Polar metabolites in whole Xenopus tropicalis tadpoles (positive-ion HILIC panel)

Whole Xenopus tropicalis tadpoles were injected at stage 41 with a fluorescent dextran tracer into the tail vein. They were collected a day later, around stage 43, as the control group for a 2-deoxyglucose experiment. Water-soluble metabolites were extracted from pooled whole animals and measured with a targeted triple-quadrupole panel in positive ion mode.

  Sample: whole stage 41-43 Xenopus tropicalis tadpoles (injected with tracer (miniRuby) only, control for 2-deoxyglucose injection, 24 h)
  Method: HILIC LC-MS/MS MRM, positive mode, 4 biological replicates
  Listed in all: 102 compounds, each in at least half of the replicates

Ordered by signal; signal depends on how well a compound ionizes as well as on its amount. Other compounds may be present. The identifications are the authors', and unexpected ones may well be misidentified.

  Creatine
  DOPA
  Arginine
  Histidine
  Inosine
  Glutamic acid
  Choline
  Glutamine
  Betaine
  Dimethylarginine
  GMP
  Lysine
  Phenylalanine
  Putrescine
  Carnitine
  CAR 2:0
  Cytidine
  Leucine or Norleucine
  Guanosine
  N6,N6,N6-Trimethyllysine
  Carnosine
  Guanine
  Serine
  Tyrosine
  Nicotinamide
  Alanine
  Proline
  7-Methylguanine
  Glycerophosphocholine
  Aminolevulinic acid
  Aspartic acid
  Tryptophan
  Uridine
  Hydroxyproline
  Threonine
  4-Guanidinobutanoic acid
  Cytosine
  S-Adenosylmethionine
  UMP
  Asparagine
  2'-Deoxycytidine
  Riboflavin
  Isoleucine or Alloisoleucine
  N-Acetylarginine
  2-Aminoisobutyric acid
  Valine
  Adenosine
  Isovalerylcarnitine
  Acetylcholine
  Homoarginine
  Phosphorylcholine
  Methionine
  S-Methylcysteine
  Ornithine
  S-Adenosylhomocysteine
  Glycine
  FAD
  cAMP
  Creatinine
  5'-Methylthioadenosine
  Spermidine
  Succinylcarnitine
  Biliverdin
  Pyroglutamic acid
  Taurine
  Glycylproline
  5-Aminovaleric acid
  Cadaverine
  Deoxyguanosine
  1-Methylhistidine or 3-Methylhistidine
  Glutarylcarnitine
  Thiamine
  Taurocyamine
  Neopterin
  Dihydrouracil
  Homocitrulline
  Imidazoleacetic acid
  beta-Alanine
  Methionine sulfoxide
  N6-Acetyllysine
  Retinal
  5-Methylcytidine
  Argininosuccinic acid
  Cysteine
  Deoxycarnitine
  Histamine
  NAD+
  2-Aminobutyric acid
  Agmatine
  Retinol
  Phosphocreatine
  3-Aminoisobutyric acid
  Ethanolamine
  N-Acetylornithine
  Hypotaurine
  6-Methyladenosine
  Cysteinylglycine
  Dimethylglycine
  4-Aminobenzoic acid
  Pipecolic acid
  Kynurenine
  Sarcosine

Creatine leads the list, followed by DOPA and the amino acids arginine and histidine. DOPA is the precursor of melanin, so its high rank may reflect the tadpole's many pigment cells. Nucleosides such as inosine, cytidine and guanosine, and choline-related compounds (choline, betaine, glycerophosphocholine), are also present.